# Nicotinamide-nucleotide adenylyltransferase (Nmnat1), Rattus norvegicus

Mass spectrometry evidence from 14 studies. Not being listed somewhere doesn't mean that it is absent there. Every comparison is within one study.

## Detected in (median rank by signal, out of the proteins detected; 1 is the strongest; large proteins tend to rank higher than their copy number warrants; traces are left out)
• biotube graft | #880 of 1600 (1 study)
• kidney tubules | #2400 of 5900 (1 study)
• glomerulus | #2500 of 6200 (1 study)
• R28 cells | #2500 of 4200 (1 study)
• liver | #2600 of 4300 (4 studies, 2300 to 2900)
• heart primordium | #3600 of 7200 (1 study)
• NR8383 cells | #3400 of 6000 (1 study)
• primitive heart tube | #3900 of 7100 (1 study)
• trigeminal ganglion | #3200 of 4800 (1 study)
• kidney | #4500 of 7600 (2 studies, 3600 to 5500)
• heart | #4400 of 6700 (1 study)
• INS-1E cells | #6700 of 10000 (1 study)

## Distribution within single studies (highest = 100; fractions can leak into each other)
• fractions of INS-1E cells: nucleus 100, whole 15, membranes 13

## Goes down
• Tbx18 transduction vs GFP transduction, in neonatal rat ventricular myocytes in culture: 1.4x (n=5)

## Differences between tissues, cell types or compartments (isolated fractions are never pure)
• nucleus vs total lysate, in Rattus norvegicus INS-1E cells: 5.9x higher (n=3)